**G-protein coupled receptor-associated sorting protein 1 (GPRASP1) in Homo sapiens**

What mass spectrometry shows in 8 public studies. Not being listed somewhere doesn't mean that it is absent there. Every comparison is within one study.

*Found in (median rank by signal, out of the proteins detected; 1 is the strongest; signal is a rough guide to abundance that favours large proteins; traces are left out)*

- articular chondrocytes [no. 1600 of 7200 (1 study)]
- hippocampal graft (Homo sapiens with Mus musculus) [no. 2700 of 7600 (1 study)]

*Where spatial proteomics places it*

- cytosol [NCI-H1975 cells]

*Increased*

- Ngn2-induced neurons (18 days) vs hiPSCs — human hiPSC-derived Ngn2-induced neurons vs human hiPSCs — 15-fold (n=2)

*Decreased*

- A-83-01 vs no inhibitor, both with TGFb — human LX2 hepatic stellate cells — 1.7-fold (n=3)
- day 120 vs day 40 in hSYN1::dTomato+ neurons — hSYN1::dTomato-positive cells FACS-sorted from telencephalic organoids grown from human H9 dual reporter stem cells — 2.3-fold (n=3)

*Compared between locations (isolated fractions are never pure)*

- nucleus vs cytosol, resting cells — Homo sapiens CD4+ T cells — 2.7-fold lower (n=3)
- membrane/organelle fraction vs cytosol, resting cells — Homo sapiens CD4+ T cells — 2.7-fold lower (n=3)

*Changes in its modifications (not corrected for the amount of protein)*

- S813 phosphorylation (Q5JY77): 10% serum (10 min) vs untreated — human cardiac myocytes (HCM) in culture — 2.5-fold higher (n=4)